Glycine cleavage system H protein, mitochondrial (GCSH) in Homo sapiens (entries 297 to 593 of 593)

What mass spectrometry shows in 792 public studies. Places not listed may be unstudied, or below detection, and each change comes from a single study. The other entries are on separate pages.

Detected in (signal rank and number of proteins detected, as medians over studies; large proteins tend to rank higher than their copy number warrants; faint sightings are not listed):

* ovarian tumor; rank 2900 of 7300 (3 studies, 2500 to 4800)
* OCI-AML3 cells; rank 2200 of 4200 (2 studies, 2100 to 2300)
* urinary bladder; rank 2300 of 4600 (1 study)
* cerebellum; rank 2100 of 3600 (2 studies, 1900 to 2200)
* NCH82 cells; rank 1800 of 2600 (1 study)
* 143B cells; rank 2300 of 4500 (1 study)
* enteroids; rank 2800 of 6300 (1 study)
* prefrontal cortex; rank 2500 of 5100 (2 studies, 660 to 4300)
* LS180 cells; rank 3700 of 11000 (1 study)
* synovial fibroblasts; rank 2700 of 6000 (1 study)
* MKL-1 cells (Homo sapiens with Merkel cell polyomavirus); rank 2200 of 3900 (1 study)
* low-grade serous ovarian carcinoma cell lines; rank 2600 of 5500 (1 study)
* thyroid gland; rank 2200 of 4000 (1 study)
* HCCLM3 cells; rank 2700 of 5800 (1 study)
* intestinal epithelial cell monolayers; rank 2600 of 5500 (1 study)
* MDA-MB-231 cells; rank 2500 of 4800 (20 studies, middle half 1800 to 3300)
* iPS cells; rank 2400 of 4300 (3 studies, 1800 to 5800)
* leukemic stem/progenitor cells; rank 3200 of 7800 (1 study)
* bone marrow mesenchymal stromal cells; rank 2800 of 5800 (1 study)
* HSB-2 cells; rank 2100 of 3300 (1 study)
* Caco-2 cells (Homo sapiens with Severe acute respiratory syndrome coronavirus 2); rank 2600 of 5100 (4 studies, 1100 to 3500)
* luminal progenitor cells; rank 2800 of 5800 (1 study)
* fibroblasts (Homo sapiens with human cytomegalovirus); rank 3000 of 6600 (1 study)
* adipose-derived stem cells; rank 2000 of 3100 (1 study)
* iPSC-derived cardiac cells; rank 3000 of 6800 (1 study)
* WaGa cells (Homo sapiens with Merkel cell polyomavirus); rank 2400 of 4200 (1 study)
* BT-474 cells; rank 3300 of 8000 (2 studies, 2200 to 4500)
* N/TERT keratinocytes; rank 2500 of 4700 (1 study)
* A-498 cells; rank 2700 of 5300 (2 studies, 1700 to 3800)
* MOLT-16 cells; rank 2200 of 3400 (1 study)
* DU145 cells; rank 2900 of 6000 (1 study)
* LM3 cells; rank 2700 of 5300 (1 study)
* AC16 cells; rank 3000 of 6500 (2 studies, 2200 to 3900)
* TEX cells; rank 3100 of 6800 (1 study)
* MelJuso cells; rank 2200 of 3400 (1 study)
* glioblastoma cells; rank 3200 of 7200 (3 studies, 1400 to 4300)
* mammary xenograft tumor (Homo sapiens with Mus musculus); rank 3400 of 8100 (1 study)
* pancreatic tumor; rank 3500 of 8200 (2 studies, 2700 to 4300)
* WPMY-1 cells; rank 2100 of 3100 (1 study)
* MV4-11 cells; rank 2500 of 4300 (3 studies, 1100 to 4000)
* microglia; rank 3300 of 7200 (1 study)
* H1299 cells; rank 3300 of 7500 (2 studies, 1700 to 4900)
* GSC456 glioblastoma stem cells; rank 3200 of 7000 (1 study)
* peripheral blood AML blasts; rank 2900 of 5500 (1 study)
* lung adenocarcinoma cells; rank 3300 of 7100 (2 studies, 1500 to 5000)
* HEK293A cells; rank 2600 of 4400 (1 study)
* LOUCY cells; rank 2300 of 3600 (1 study)
* MOLT-4 cells; rank 2900 of 5600 (2 studies)
* 451Lu cells; rank 2400 of 4000 (1 study)
* renal proximal tubular epithelial cells (Homo sapiens with BK polyomavirus); rank 3400 of 7500 (1 study)
* brain organoids (Homo sapiens with Oropouche virus); rank 2800 of 5200 (1 study)
* PC-3 cells; rank 3400 of 7500 (4 studies, 890 to 4200)
* iPSC-derived microglia; rank 3100 of 6500 (1 study)
* dental pulp stem cells; rank 2600 of 4400 (1 study)
* peripheral blood leukemia cells; rank 2900 of 5600 (3 studies, 2300 to 3400)
* KARPAS-45 cells; rank 2300 of 3400 (1 study)
* OPM-2 cells; rank 3500 of 8100 (1 study)
* ALL-SIL cells; rank 2300 of 3300 (1 study)
* A549-ACE2 cells; rank 2800 of 5100 (1 study)
* iPSC-derived neuronal cells; rank 3500 of 7600 (1 study)
* A549-ACE2 cells (Homo sapiens with Severe acute respiratory syndrome coronavirus 2); rank 2800 of 5200 (1 study)
* metastatic pancreatic ductal adenocarcinoma tumor; rank 3300 of 7000 (1 study)
* aortic endothelial cells; rank 3700 of 8600 (1 study)
* HMC3 cells; rank 3600 of 8100 (2 studies, 2300 to 4800)
* WM239A cells; rank 3400 of 7200 (1 study)
* HT-1080 cells; rank 3700 of 8900 (1 study)
* cardiac endothelial cells; rank 3700 of 8400 (1 study)
* KG-1 cells; rank 3100 of 6000 (1 study)
* SW1463 cells; rank 3700 of 8600 (1 study)
* SK-N-BE(2) cells; rank 3000 of 5600 (1 study)
* OV81.2 cells; rank 3400 of 7200 (1 study)
* A549-hACE2 cells; rank 3300 of 6700 (1 study)
* K029A cells; rank 3200 of 6300 (1 study)
* cancer cell lines; rank 3300 of 6600 (1 study)
* renal proximal tubular epithelial cells; rank 3500 of 7500 (1 study)
* kidney tubules; rank 2900 of 5000 (1 study)
* breast; rank 3300 of 6600 (2 studies, 3200 to 3500)
* A549-hACE2 cells (Homo sapiens with Severe acute respiratory syndrome coronavirus 2); rank 3400 of 6700 (1 study)
* A549 cells (Homo sapiens with Simian adenovirus Y25 with Severe acute respiratory syndrome coronavirus 2); rank 3300 of 6400 (1 study)
* Hep3B2.1-7 cells; rank 3300 of 6600 (1 study)
* astrocytes (Homo sapiens with Severe acute respiratory syndrome coronavirus 2); rank 3100 of 5600 (1 study)
* U937 cells; rank 3300 of 6400 (3 studies, 850 to 4200)
* DKFZ-BT66 cells; rank 3200 of 5700 (1 study)
* HK-2 cells (Homo sapiens with Severe acute respiratory syndrome coronavirus 2); rank 2700 of 4300 (1 study)
* UM-UC-3 cells; rank 3000 of 5200 (1 study)
* skin; rank 2600 of 3700 (1 study)
* monocyte-derived macrophages; rank 2800 of 4300 (3 studies, 1600 to 4200)
* HUVEC; rank 3900 of 8500 (3 studies, 3700 to 6500)
* MEG-01 cells; rank 3600 of 7400 (1 study)
* ARPE-19 cells; rank 3400 of 6600 (2 studies, 2400 to 4500)
* SNU-C5 cells (Homo sapiens with Escherichia coli); rank 4000 of 9100 (1 study)
* T24 cells; rank 3700 of 7700 (2 studies, 3100 to 4400)
* colorectal cancer organoids; rank 3400 of 6200 (1 study)
* proximal tubular epithelial cells; rank 3400 of 6400 (1 study)
* SNU-C5 cells; rank 3800 of 8000 (1 study)
* BT40 cells; rank 2900 of 4600 (1 study)
* SCaBER cells; rank 3200 of 5400 (1 study)
* NCI-H23 cells; rank 3400 of 6100 (2 studies, 2100 to 4700)
* RKO cells; rank 3600 of 6700 (2 studies, 3100 to 4000)
* Ewing sarcoma xenograft tumors (Homo sapiens with Mus musculus); rank 3300 of 5600 (1 study)
* 22Rv1 cells; rank 3300 of 5600 (6 studies, 1200 to 5000)
* pericytes (Homo sapiens with Severe acute respiratory syndrome coronavirus 2); rank 3500 of 6500 (1 study)
* cultured cancer cells; rank 4000 of 8300 (1 study)
* SK-MEL-28 cells; rank 4600 of 11000 (1 study)
* SK-N-BE(2) cells (Homo sapiens with Human alphaherpesvirus 3); rank 3300 of 5600 (1 study)
* HBEC3-KT cells; rank 3000 of 4600 (1 study)
* synovial membrane; rank 3700 of 7000 (1 study)
* astrocytes (Homo sapiens with Human immunodeficiency virus 1 with Severe acute respiratory syndrome coronavirus 2); rank 3300 of 5600 (1 study)
* HSMM-C3 cells; rank 2900 of 4100 (1 study)
* RD cells; rank 3900 of 7700 (2 studies, 2000 to 5900)
* GAMG cells; rank 3800 of 7000 (2 studies, 3600 to 4000)
* pericytes (Homo sapiens with Human immunodeficiency virus 1 with Severe acute respiratory syndrome coronavirus 2); rank 3700 of 6500 (1 study)
* Hs 578T cells; rank 3400 of 5500 (1 study)
* NT2 cells; rank 3600 of 6100 (2 studies, 200 to 6900)
* mesenchymal stem cells; rank 3900 of 7200 (2 studies, 3200 to 4600)
* OVCAR-8 cells; rank 3700 of 6300 (2 studies, 3500 to 3800)
* RC-K8 cells; rank 4100 of 7800 (1 study)
* A549 cells (Homo sapiens with Human adenovirus C serotype 5); rank 3500 of 5600 (1 study)
* U1 cells (Homo sapiens with Human immunodeficiency virus 1); rank 3700 of 6400 (1 study)
* SUM159PT cells; rank 3400 of 5300 (3 studies, 910 to 3800)
* skin tumor; rank 3700 of 6500 (1 study)
* KG-1a cells; rank 3600 of 6000 (1 study)
* iPSC-derived neural cells; rank 4300 of 8300 (1 study)
* foreskin fibroblasts; rank 3300 of 4800 (1 study)
* MM.1S cells; rank 3500 of 5400 (4 studies, 2700 to 4600)
* hTERT RPE-1 cells; rank 4200 of 7800 (2 studies, 3600 to 4900)
* gastric cancer cell lines; rank 4100 of 7500 (1 study)
* KBM-7 cells; rank 4200 of 7500 (1 study)
* stem cell-derived cerebral organoids; rank 3600 of 5600 (1 study)
* esophagus; rank 3700 of 6000 (1 study)
* cervical squamous cell carcinoma cells; rank 3900 of 6300 (1 study)
* SaOS-2 cells; rank 4000 of 7000 (1 study)
* JeKo-1 cells; rank 3600 of 5500 (1 study)
* LS1034 cells; rank 4300 of 7900 (1 study)
* EA.hy926 cells; rank 4400 of 7900 (2 studies, 2800 to 6000)
* embryoid bodies; rank 4200 of 7200 (1 study)
* A673 cells; rank 4000 of 6300 (1 study)
* MCF7 and T47D cells; rank 4300 of 7400 (1 study)
* hESC-derived organoids; rank 4300 of 7200 (1 study)
* cultured adipocytes; rank 3900 of 6000 (1 study)
* cultured breast cell line; rank 4200 of 6900 (1 study)
* glioma stem cells; rank 4700 of 8500 (2 studies, 4300 to 5100)
* dermal fibroblasts; rank 4400 of 7500 (2 studies, 4100 to 4700)
* liver metastasis; rank 4300 of 7000 (1 study)
* OECM-1 cells; rank 4200 of 6700 (1 study)
* PLB-985 cells; rank 4000 of 5900 (1 study)
* SNU-423 cells; rank 4300 of 6600 (1 study)
* lung; rank 5000 of 8800 (3 studies, 3200 to 6100)
* kidney tubular epithelial cells; rank 5100 of 9200 (1 study)
* head and neck squamous cell carcinoma tumor; rank 5200 of 9200 (1 study)
* JJN-3 cells; rank 5000 of 8400 (1 study)
* Ewing sarcoma cells; rank 4700 of 7300 (1 study)
* LM2 cells; rank 4600 of 7100 (1 study)
* pericytes; rank 4400 of 6500 (1 study)
* valve interstitial cells; rank 4800 of 7600 (1 study)
* BJ-5ta cells; rank 4500 of 6400 (1 study)
* HFFF-TERT fibroblasts (Homo sapiens with Human betaherpesvirus 5); rank 4900 of 7800 (1 study)
* BT-549 cells; rank 5000 of 7500 (1 study)
* HEK293 Flp-In cells; rank 5400 of 8400 (1 study)
* lentoid bodies; rank 5600 of 8700 (1 study)
* 1321N1 cells; rank 7500 of 11000 (1 study)

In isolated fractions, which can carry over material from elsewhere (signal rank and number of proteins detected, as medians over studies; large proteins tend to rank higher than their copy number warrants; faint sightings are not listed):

* HEK293T cells, mitochondria; rank 120 of 2800 (1 study)
* K562 cells, mitochondria soluble fraction; rank 110 of 2200 (1 study)
* HD-MB03 cells, nucleus; rank 200 of 2200 (1 study)
* liver, mitochondria; rank 150 of 520 (1 study)
* HEK293 cells, mitochondria; rank 620 of 5200 (4 studies, 260 to 1900)
* HCT116 cells, cytoplasm; rank 570 of 3200 (1 study)
* HEK293 cells, nucleoplasm; rank 700 of 4000 (1 study)
* HCT116 cells, culture medium; rank 570 of 2500 (1 study)
* PC-3 cells, membranes; rank 800 of 4600 (1 study)
* NCCIT cells, membranes; rank 700 of 3400 (1 study)
* pancreatic ductal adenocarcinoma cells, secretome; rank 720 of 3100 (1 study)
* Man-13 embryonic stem cells, culture medium; rank 670 of 2300 (1 study)
* iPSC-derived motor neurons, synaptosomes; rank 850 of 3300 (1 study)
* HCT116 cells, mitochondria; rank 780 of 2700 (1 study)
* hippocampus, lysis buffer extract; rank 1100 of 4300 (1 study)
* U2OS cells, mitochondria-enriched membranes; rank 1000 of 3900 (1 study)
* HCT116 cells, membranes; rank 1100 of 3800 (1 study)
* liver, low-speed pellet; rank 1100 of 3600 (1 study)
* engineered vascular tissue, soluble extract; rank 1600 of 8100 (1 study)

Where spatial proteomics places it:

* mitochondrion; U2OS cells, NCI-H2009 cells, NCI-H727 cells, Flp-In 293 cells, MRC-5 cells, fibroblasts, HFFF2 cells, liver, HEK293 cells, SGBS adipocytes, THP-1 cells, iNeurons, iPSC-CMs, CFBE41o- cells, A549 cells

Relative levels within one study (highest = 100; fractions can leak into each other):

* HCC1937 cells 100, HCC1954 cells 98, HCC1569 cells 89, MCF7 cells 79, down to HCC1187 cells 38
* BT-20 cells 100, SUM149PT cells 80, HCC1143 cells 77, HCC38 cells 68, down to MDA-MB-157 cells 28
* HCC1937 cells 100, MDA-MB-468 cells 57, HCC1599 cells 42, HCC2157 cells 41, down to MDA-MB-453 cells 26
* hepatocytes 100, Kupffer cells 4, hepatic stellate cells 3, liver sinusoidal endothelial cells 2
* BT-20 cells 100, MCF7 cells 24, T47D cells 24, HCC1937 cells 22, down to MDA-MB-415 cells 5
* HL-60 cells 100, KG-1 cells 82, NB4 cells 81, KG-1a cells 57, down to RS4;11 cells 15
* SH-4 cells 100, RPMI-7951 cells 80, A375 cells 77, G-361 cells 77, down to SK-MEL-3 cells 42
* MN-60 cells 100, 697 cells 69, RPMI-8402 cells 66, P30-OHKUBO cells 66, down to COG-LL-319h cells 30
* KYSE-270 cells 100, SU.86.86 cells 86, TT cells 20, COR-L24 cells 13
* induced pluripotent stem cells 100, iPSC-derived endothelial cells 16, HUVEC 16
* SK-N-AS cells 100, HEK293T cells 71, Jurkat cells 50, CAL-33 cells 35
* Huh7 cells 100, Hep3B cells 70, HepG2 cells 54, HuH-1 cells 49, down to HLF cells 19
* MIA PaCa-2 cells 100, HPAC cells 83, AsPC-1 cells 60, SW1990 cells 56, down to PANC-1 cells 16
* Huh7 cells 100, PH5CM-LTb1 cells 77, PH5CH-LTm cells 73, Hep3B cells 70, down to HLF cells 19
* astrocytes 100, GIN8 cells 74, GIN28 cells 59, GIN31 cells 40
* A2780 cells 100, KURAMOCHI cells 93, IGROV1 cells 88, OVSAHO cells 66, down to NIH:OVCAR-3 cells 45
* fractions of MDA-MB-231 cells: motile vesicles 100, large extracellular vesicles 62, blebbisomes 34

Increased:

* human A375 melanoma cells | gemcitabine (20 nM, 24 h) vs untreated | 2-fold (n=3)
* adrenal gland tissue from children | adrenocortical tumour vs normal adrenal tissue | 1.7-fold (n=32)
* normal human dermal fibroblasts cultured in vitro | conversion into adipocyte-like cells vs non-converted fibroblasts | 1.9-fold (n=6)
* human neocortex-derived neuroepithelial stem cell cultures | 30 days of differentiation vs undifferentiated stem cells | 2.3-fold (n=3)
* human neocortex-derived neuroepithelial stem cell cultures | 60 days of differentiation vs undifferentiated stem cells | 4.4-fold (n=3)
* human neocortex-derived neuroepithelial stem cell cultures | 90 days of differentiation vs undifferentiated stem cells | 3.7-fold (n=3)
* human neocortex-derived neuroepithelial stem cell cultures | 120 days of differentiation vs undifferentiated stem cells | 4.4-fold (n=2)
* adipocytes differentiated in culture from stromal vascular fraction cells of human subcutaneous adipose tissue | rosiglitazone vs solvent control | 2.6-fold (n=7)
* human HEK293 Flp-In T-REx cells | ATP5MG-tFT expression vs no fusion protein | 5.6-fold (n=4)
* human induced pluripotent stem cells undergoing hepatogenic differentiation | day 12 of HC3X differentiation vs day 0 undifferentiated | 1.7-fold (n=4)
* proliferative early-passage human IMR90 lung fibroblasts | Inflachromene (5 days) vs untreated | 2.4-fold (n=3)
* proliferative early-passage human IMR90 lung fibroblasts | hydrogen peroxide (2 h, lysed 24 h later) vs untreated | 3.3-fold (n=3)
* induced hepatocytes differentiated from human iPSCs in culture vs human induced pluripotent stem cells | induced hepatocytes vs iPSCs, both control | 1.5-fold (n=5)
* human induced pluripotent stem cells 201B7 vs human dermal fibroblasts HDF1388 in culture | iPSC 201B7 vs parental dermal fibroblasts | 3.2-fold (n=3)
* human NGN3-inducible iPSC-derived neurons (NGN3m line) differentiated in culture | day 5 vs day 3 of doxycycline-induced NGN3 differentiation | 2-fold (n=3)
* human iPSC-derived (KOLF2.1J) neurons differentiated for 21 days | HSV-1 (MOI 1, 5 days) vs mock infection | 1.7-fold (n=3)
* human Ff-I01 iPSCs differentiated into hepatocyte-like cells in 2D culture | day 7 of differentiation vs day 0 iPSCs | 1.5-fold (n=3)
* human Ff-I01 iPSCs differentiated into hepatocyte-like cells in 2D culture | day 13 of differentiation vs day 0 iPSCs | 2-fold (n=3)
* human Ff-I01 iPSCs differentiated into hepatocyte-like cells in 2D culture | day 17 of differentiation vs day 0 iPSCs | 2.9-fold (n=2)
* human K029A melanoma cells | pitavastatin (24 h) vs DMSO, in BRAF-inhibitor resistant cells | 1.4-fold (n=3)
* immortalized human KM155C25 skeletal muscle satellite cells | differentiation day 1 (24 h) vs proliferating myoblasts (day -1) | 1.3-fold (n=3)
* immortalized human KM155C25 skeletal muscle satellite cells | differentiation day 2 (48 h) vs proliferating myoblasts (day -1) | 1.3-fold (n=3)
* immortalized human KM155C25 skeletal muscle satellite cells | differentiation day 3 (72 h) vs proliferating myoblasts (day -1) | 1.5-fold (n=3)
* immortalized human KM155C25 skeletal muscle satellite cells | differentiation day 4 (96 h) vs proliferating myoblasts (day -1) | 1.7-fold (n=3)
* distant normal liver tissue (>5 cm from tumour edge) of hepatocellular carcinoma patients | recurrence vs non-recurrence of hepatocellular carcinoma | 1.7-fold (n=3)
* human LNCaP prostate cancer cells vs human RWPE-1 benign prostate epithelial cells | LNCaP prostate cancer cells vs benign RWPE-1 cells, both in MEM | 3-fold (n=3)
* surgically resected lung tissue from lung adenocarcinoma patients | lung adenocarcinoma vs matched adjacent normal lung | 2.1-fold (n=22)
* human MCF-7 breast cancer cells FACS-sorted from 3D spheroids | co-culture with neural progenitor cells vs spheroids alone | 1.4-fold (n=4)
* human MDA-MB-231 breast cancer cells | palbociclib (7 days) vs DMSO, serum-free medium for the last 24 h | 1.4-fold (n=3)
* human PANC-1 pancreatic cancer cells | RMC-7977 (24 h) vs DMSO | 1.7-fold (n=3)
* human PANC-1 pancreatic cancer cells | RMC-7977 (168 h) vs DMSO | 1.9-fold (n=3)
* human PaTu-8988T pancreatic cancer cells | 5 uM brequinar (24 h) vs DMSO | 1.7-fold (n=3)
* primary human hepatocytes in culture | diclofenac (6 h) vs untreated | 1.7-fold (n=3)
* human ReNcell neural stem cells differentiated into neurons | day 8 vs day 0 of neuronal induction, 2D culture | 1.5-fold (n=2)
* human ReNcell neural stem cells differentiated into neurons | day 18 vs day 0 of neuronal induction, 2D culture | 1.8-fold (n=2)
* human RH-1 Ewing sarcoma cells with doxycycline-inducible EWSR1-FLI1 shRNA | doxycycline-induced EWSR1-FLI1 knockdown vs untreated | 1.9-fold (n=3)
* in vitro differentiated human SGBS adipocytes | 10 µM TBBPS vs DMSO (8 days) | 2.5-fold (n=4)
* human SH-SY5Y neuroblastoma cells | FT671 vs DMSO, undifferentiated | 8.8-fold (n=3)
* vastus lateralis skeletal muscle of adult men | long-term endurance training vs untrained, in men | 1.4-fold (n=9)
* vastus lateralis skeletal muscle of adult women | long-term endurance training vs untrained, in women | 1.5-fold (n=8)
* human SUM159 breast cancer cells | MZ1-resistant vs parental | 1.9-fold (n=4)
* human SW620 colorectal cancer cells | oxaliplatin vs untreated, both with OGT knockdown | 3.6-fold (n=3)
* human SW620 colorectal adenocarcinoma cells vs human SW480 colorectal adenocarcinoma cells | SW620 vs SW480 cells | 1.4-fold (n=3)
* human U251 glioblastoma cells under continuous temozolomide treatment | temozolomide for 21 days vs untreated | 1.6-fold (n=5)

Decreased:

* human 22Rv1 prostate cancer cells expressing CRISPRi | PTGES3 CRISPRi knockdown vs control sgRNA | 2-fold (n=3)
* human ASC/TERT1 adipose-derived mesenchymal stem cells carrying an empty vector | osteogenic induction for 14 days vs growth medium (day 0), mock control cells | 1.6-fold (n=3)
* human ASC/TERT1 adipose-derived mesenchymal stem cells carrying a control shRNA vector | osteogenic induction for 14 days vs growth medium (day 0), control shRNA cells | 1.7-fold (n=3)
* human Calu-3 cells | SARS-CoV-2 infection (24 h) vs mock | 1.4-fold (n=3)
* normal human epidermal keratinocytes cultured from neonatal foreskin | Q-VD-OPh vs DMSO vehicle | 2.7-fold (n=3)
* human NCI-H1299 lung adenocarcinoma cells | PFN1 overexpression vs empty vector | 3-fold (n=3)
* human HEK293 cells | ATP5F1B knockout vs wild type | 1.6-fold (n=3)
* human HEK293T cells | MG132 vs DMSO in complete medium | 2-fold (n=4)
* human HEK293T cells | MLN4924 vs DMSO in complete medium | 1.5-fold (n=4)
* human HEK293T cells | MG132 vs DMSO in cysteine-free medium | 2.2-fold (n=4)
* human HEK293T cells | MLN4924 vs DMSO in cysteine-free medium | 1.6-fold (n=4)
* hepatic progenitor cells (day 9 of differentiation) derived from human embryonic stem cells | HNF4A DNA-binding domain deletion vs wild type, at day 9 | 1.6-fold (n=4)
* immature hepatocytes (day 16 of differentiation) derived from human embryonic stem cells | HNF4A DNA-binding domain deletion vs wild type, at day 16 | 1.9-fold (n=4)
* human HT-1080 fibrosarcoma cells | elesclomol with CuCl2 vs vehicle (DMSO) | 1.6-fold (n=3)
* human hiPSC-derived Ngn2-induced neurons vs human hiPSCs | Ngn2-induced neurons (18 days) vs hiPSCs | 3-fold (n=2)
* human iPSC-derived cardiomyocytes | day 60 vs day 5 of maturation, cTnC D65A mutant | 2.5-fold (n=3)
* human iPSC-derived endothelial cells vs human induced pluripotent stem cells | iPSC-derived endothelial cells (day 21) vs undifferentiated iPSCs | 5.7-fold (n=3)
* human induced pluripotent stem cells differentiated into keratinocytes in culture | passage 0 vs day 17 of differentiation | 2.5-fold (n=5)
* human NGN3-inducible iPSC-derived neurons (NGN3m line) differentiated in culture | day 1 vs day 0 of doxycycline-induced NGN3 differentiation | 1.7-fold (n=3)
* human NGN3-inducible iPSC-derived neurons (NGN3m line) differentiated in culture | day 3 vs day 0 of doxycycline-induced NGN3 differentiation | 2.1-fold (n=3)
* human K029A melanoma cells | chronic BRAF-inhibitor resistant vs parental, both DMSO-treated | 2.2-fold (n=3)
* lysosomes isolated by Lyso-IP from human K562 CRISPRi cells (total lysosomal extract) | MYLIP knockdown vs non-targeting control | 1.3-fold (n=3)
* lysosomes isolated by Lyso-IP from human K562 CRISPRi cells (total lysosomal extract) | ATP6V1E1 knockdown vs non-targeting control | 1.3-fold (n=3)
* liver tissue from patients with hepatocellular carcinoma | hepatocellular carcinoma tumor vs adjacent non-tumor tissue | 3.6-fold (n=124)
* liver tissue of hepatocellular carcinoma patients | hepatocellular carcinoma tumor vs matched adjacent non-tumor tissue | 2.7-fold (n=8)
* formalin-fixed paraffin-embedded liver tissue from patients with hepatocellular carcinoma | lymphocyte-rich hepatocellular carcinoma vs adjacent normal tissue | 1.6-fold (n=13)
* RIPA-soluble protein fraction of human liver tissue | severe alcohol-related hepatitis vs healthy liver | 1.7-fold (n=11)
* human MCF10A cells | TGF-β1 (10 days) vs untreated | 1.5-fold (n=2)
* human MDA-MB-231 triple-negative breast cancer cells | TR-57 (150 nM, 48 h) vs DMSO vehicle | 2.6-fold (n=11)
* human high-grade serous ovarian cancer cells | BCL2 inhibitor (72 h) vs DMSO | 1.8-fold (n=3)
* human high-grade serous ovarian cancer cells | MEK inhibitor (72 h) vs DMSO | 1.9-fold (n=3)
* full-thickness skin biopsies from leg wounds of healthy older adults | 2 days after wounding vs 1 day after wounding | 1.5-fold (n=14)
* full-thickness skin biopsies from leg wounds of healthy older adults | 7 days after wounding vs 1 day after wounding | 2-fold (n=14)
* human U251 glioblastoma cells under continuous temozolomide treatment | temozolomide for 6 days vs untreated | 1.6-fold (n=5)

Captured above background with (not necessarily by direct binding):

* human cerebrospinal fluid peptides in the flow-through of mixed-mode anion exchange glycopeptide enrichment | nanoparticle set B enrichment vs no nanoparticles | quantified only in Nanoparticle B (n=2)
* co-immunoprecipitates from transfected human cells | IL-23alpha co-IP vs empty vector, both UV-irradiated | quantified only in IL-23alpha wt UV (n=3)
* streptavidin pull-downs from human cells with doxycycline-induced NRAS Q61R expression after 14 days of senescence induction | 673A-Ald probe pull-down vs DMSO no-probe control | 5.1-fold (n=4)

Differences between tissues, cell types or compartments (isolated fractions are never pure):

* extracellular vesicles isolated by density gradient from postmortem brain tissue of individuals with Alzheimer's disease | density fraction 8 vs fraction 1 | 8.2-fold higher (n=5)
* Homo sapiens CD4+ T cells | membrane/organelle fraction vs cytosol, resting cells | 4.9-fold higher (n=3)
* cortical brain tissue of healthy adult humans | isolated cerebral vessels vs bulk cortical tissue | 13-fold lower (n=4)
* Homo sapiens | embryonic stem cells vs foreskin fibroblasts | 2.7-fold higher (n=3)
* Homo sapiens | foreskin fibroblasts vs HS980 embryonic stem cells | 1.4-fold lower (n=3)
* Homo sapiens | HCT116 vs HCT15 cells, both with BSA vehicle | 1.6-fold higher (n=6)
* Homo sapiens HEK293F cells | nuclear fraction vs cytoplasmic fraction | quantified only in cytoplasm input (n=4)
* Homo sapiens | hepatic stellate cells vs hepatocytes | 33-fold lower (n=3)
* Homo sapiens | HUVECs vs iPSCs | 6.4-fold lower (n=3)
* Homo sapiens | KURAMOCHI vs NIHOVCAR3 cells | 2.1-fold higher (n=6)
* human heart tissue biopsies from patients undergoing mitral valve surgery | left atrium vs left ventricle | 2.7-fold lower (n=3)
* Homo sapiens | liver sinusoidal endothelial cells vs hepatocytes | 49-fold lower (n=3)
* extracellular vesicles from human MDA-MB-231 breast cancer cells | MoVes vs small EVs | quantified only in MoVes (n=3)
* human neural stem cells | nucleus vs cytosol | 1.8-fold lower (n=4)
* Homo sapiens | hSYN1::dTomato+ neurons vs SOX2::EGFP+ progenitors at day 40 | 1.3-fold lower (n=3)
* Homo sapiens | ductal organoids vs exocrine tissue | 4.2-fold lower (n=2)

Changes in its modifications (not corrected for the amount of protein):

* S160 phosphorylation (P23434): human RPE-1 retinal pigment epithelial cells | DYRK1A(WT)-SFB overexpression vs parental | 1.9-fold higher (n=4)
* S160 phosphorylation (P23434): human RPE-1 retinal pigment epithelial cells | kinase-dead DYRK1A(K188R)-SFB vs wild-type DYRK1A-SFB overexpression | 2.6-fold lower (n=4)